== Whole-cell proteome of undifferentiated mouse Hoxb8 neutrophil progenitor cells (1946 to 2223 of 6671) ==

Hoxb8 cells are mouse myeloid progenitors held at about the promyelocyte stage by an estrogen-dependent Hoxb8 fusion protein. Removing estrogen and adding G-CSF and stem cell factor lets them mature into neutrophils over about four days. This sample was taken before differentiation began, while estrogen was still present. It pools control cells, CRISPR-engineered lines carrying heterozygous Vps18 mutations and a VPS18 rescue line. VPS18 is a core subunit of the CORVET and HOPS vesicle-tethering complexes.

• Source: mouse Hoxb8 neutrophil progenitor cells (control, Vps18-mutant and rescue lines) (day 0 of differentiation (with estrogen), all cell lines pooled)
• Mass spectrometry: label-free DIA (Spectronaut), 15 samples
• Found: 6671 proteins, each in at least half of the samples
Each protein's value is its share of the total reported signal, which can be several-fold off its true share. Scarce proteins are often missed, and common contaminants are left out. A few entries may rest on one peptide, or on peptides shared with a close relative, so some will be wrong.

Rasgrp2: 68 ppm; Cops4: 68 ppm; Hnrnph3: 68 ppm; Hells: 68 ppm; Mvp: 68 ppm; Ube2b: 68 ppm; Pum2: 68 ppm; Stxbp2: 68 ppm; Morf4l2: 68 ppm.
Mrm3: 68 ppm; Mms19: 68 ppm; Cr1l: 68 ppm; Lsg1: 68 ppm; Tsc22d4: 68 ppm; Bola1: 68 ppm; Dnajc10: 68 ppm; Noc4l: 68 ppm; Mlkl: 68 ppm.
Hmga2: 68 ppm; Cdc73: 68 ppm; Znf593: 67 ppm; Casp8: 67 ppm; Neu1: 67 ppm; Abcb7: 67 ppm; Hacd2: 67 ppm; Pgpep1: 67 ppm; Gapvd1: 67 ppm.
Nip7: 67 ppm; Igbp1: 67 ppm; Ints5: 67 ppm; Lsm7: 67 ppm; Pdcl3: 67 ppm; Pura: 67 ppm; Mphosph10: 67 ppm; Trappc8: 67 ppm; Sting1: 67 ppm.
Tpm4: 67 ppm; Arf5: 67 ppm; Nol9: 67 ppm; Ankfy1: 67 ppm; Stxbp5: 67 ppm; Cdk9: 67 ppm; Grhpr: 67 ppm; Stim1: 67 ppm; Ctnnd1: 67 ppm.
Psmb5: 67 ppm; Ipo4: 67 ppm; Sart3: 67 ppm; Sh3gl1: 66 ppm; Lasp1: 66 ppm; Lmf2: 66 ppm; Mfap1a/Mfap1b: 66 ppm; Agtpbp1: 66 ppm; Plec: 66 ppm.
Pstpip1: 66 ppm; Rabep2: 66 ppm; Wdr82: 66 ppm; Lsm12: 66 ppm; Kdm1a: 66 ppm; Metap2: 66 ppm; Nckap1l: 66 ppm; Nuf2: 66 ppm; Gsdmd: 66 ppm.
Ndc1: 66 ppm; Cers6: 66 ppm; Commd2: 66 ppm; Ric8a: 65 ppm; Dnaja3: 65 ppm; Sfxn3: 65 ppm; Plscr1: 65 ppm; Ap3b1: 65 ppm; Kifc1: 65 ppm.
Fip1l1: 65 ppm; Dhrs7: 65 ppm; Srp14: 65 ppm; Kif2c: 65 ppm; Utp20: 65 ppm; Mrps33: 65 ppm; Rer1: 65 ppm; Fmnl1: 65 ppm; Ebp: 65 ppm.
Bnip1: 65 ppm; Ndufs4: 65 ppm; Mcts1: 65 ppm; Selenof: 65 ppm; Slc44a2: 65 ppm; Wasf2: 65 ppm; Pcdh15: 65 ppm; Ap3d1: 65 ppm; Ube2c: 64 ppm.
Mrpl38: 64 ppm; Slk: 64 ppm; Anapc1: 64 ppm; Naxd: 64 ppm; Vps4a: 64 ppm; Mta3: 64 ppm; Emc4: 64 ppm; Pola2: 64 ppm; Rad50: 64 ppm.
Fdxr: 64 ppm; Fnbp1: 64 ppm; Pip4k2a: 64 ppm; Nup58: 64 ppm; Poglut2: 64 ppm; Ubxn7: 64 ppm; Slc16a1: 63 ppm; Bles03: 63 ppm; Flii: 63 ppm.
Atp6v1f: 63 ppm; Golm1: 63 ppm; Dhrs4: 63 ppm; Gcat: 63 ppm; Sptlc2: 63 ppm; Pgm3: 63 ppm; Gabpa: 63 ppm; Ddx24: 63 ppm; Slc2a1: 63 ppm.
Chmp3: 63 ppm; Ppp3cb: 63 ppm; Pcyt2: 63 ppm; Tmx1: 62 ppm; Hsd11b1: 62 ppm; Pml: 62 ppm; Elp2: 62 ppm; Ccdc124: 62 ppm; Phox2b: 62 ppm.
Timeless: 62 ppm; Wdr18: 62 ppm; Ptpra: 62 ppm; Gpsm3: 62 ppm; Acadvl: 62 ppm; Cnpy3: 62 ppm; Zdhhc13: 62 ppm; Ciao1: 62 ppm; Rpl7l1: 62 ppm.
Cpsf2: 62 ppm; Exosc10: 62 ppm; Pcyt1a: 62 ppm; Chchd4: 62 ppm; Ppan: 62 ppm; Psmb3: 62 ppm; Rab5a: 62 ppm; Psme2: 62 ppm; Kgd4: 62 ppm.
Mrfap1: 62 ppm; Coro2a: 62 ppm; Rnf13: 61 ppm; Map1s: 61 ppm; Man2a1: 61 ppm; Orc5: 61 ppm; Pcmt1: 61 ppm; Rpia: 61 ppm; Mre11: 61 ppm.
Rcn1: 61 ppm; Arsa: 61 ppm; Splicing factor C9orf78 homolog (Q3TQI7): 61 ppm; Ppp1r7: 61 ppm; Irf2bp1: 61 ppm; B4galnt1: 61 ppm; Pcyox1l: 61 ppm; Plk1: 61 ppm; Hgh1: 61 ppm.
Ythdf2: 61 ppm; Rnaset2a/Rnaset2b: 61 ppm; Kbtbd4: 61 ppm; Mrpl21: 61 ppm; Vapb: 61 ppm; Ythdf3: 61 ppm; Tm9sf2: 61 ppm; Coasy: 61 ppm; Ndufa7: 61 ppm.
Pxn: 61 ppm; Rnf20: 61 ppm; Lpcat3: 61 ppm; Rpp30: 61 ppm; Ddx19a: 60 ppm; Pex11b: 60 ppm; Urm1: 60 ppm; Rpf2: 60 ppm; Dohh: 60 ppm.
Tmem214: 60 ppm; Usp15: 60 ppm; Nipsnap1: 60 ppm; Psmd14: 60 ppm; Mrpl50: 60 ppm; Tmx2: 60 ppm; Exosc5: 60 ppm; Ireb2: 60 ppm; Ykt6: 60 ppm.
Dhrs7b: 60 ppm; Ubr5: 60 ppm; Cap1: 60 ppm; Arfgef2: 60 ppm; FAM120A: 60 ppm; Bud31: 60 ppm; Ubap2: 60 ppm; Slc29a1: 60 ppm; Tm7sf3: 60 ppm.
Tradd: 60 ppm; Lzic: 60 ppm; Commd3: 60 ppm; Ash2l: 60 ppm; Foxk1: 60 ppm; Psmb10: 60 ppm; Psme3ip1: 59 ppm; Rnps1: 59 ppm; Gtf2a1: 59 ppm.
Safb2: 59 ppm; Rbm26: 59 ppm; Dhrs1: 59 ppm; Mtap: 59 ppm; Dctn6: 59 ppm; Chrac1: 59 ppm; Trim33: 59 ppm; Tiprl: 59 ppm; Las1l: 59 ppm.
Ube2z: 59 ppm; Nelfb: 59 ppm; Rap1b: 59 ppm, seen in 14 of 15; Tex30: 59 ppm; Prps2: 59 ppm; Slain2: 59 ppm; Cetn2: 59 ppm; Cog4: 59 ppm; Tnpo3: 59 ppm.
Mrps35: 59 ppm; Polr2e: 58 ppm; Golga2: 58 ppm; Trip13: 58 ppm; Suz12: 58 ppm; Akt1: 58 ppm; Pdcd11: 58 ppm; Ddx54: 58 ppm; Acad8: 58 ppm.
Pam16: 58 ppm; Kcna7: 58 ppm; Pus10: 58 ppm; Celf1: 58 ppm; Pdk3: 58 ppm; Atp5o: 58 ppm; Ppp5c: 58 ppm; Actr1a: 58 ppm; Obi1: 58 ppm.
Son: 58 ppm; Ntmt1: 58 ppm; Ppme1: 58 ppm; Plac8: 58 ppm; Cdc40: 58 ppm; Mrpl54: 57 ppm; Eif2ak4: 57 ppm; Necap2: 57 ppm; Hddc2: 57 ppm.
Qki: 57 ppm; Thoc1: 57 ppm; Stag1: 57 ppm; Ppp1r10: 57 ppm; Uck2: 57 ppm; Chchd1: 57 ppm; Pbk: 57 ppm; Ppa2: 57 ppm; Ttll12: 57 ppm.
Slc25a24: 57 ppm; Birc6: 57 ppm; Tbcd: 57 ppm; Kif11: 57 ppm; Bcap29: 57 ppm; Gfpt1: 57 ppm; Tacc1: 57 ppm; Lamtor1: 57 ppm; Prpf18: 57 ppm.
Arl3: 57 ppm; Pop1: 57 ppm; Syk: 57 ppm; Rnaseh2a: 57 ppm; Ehmt2: 57 ppm; Tp53bp1: 57 ppm; Tia1: 57 ppm; Cd68: 57 ppm.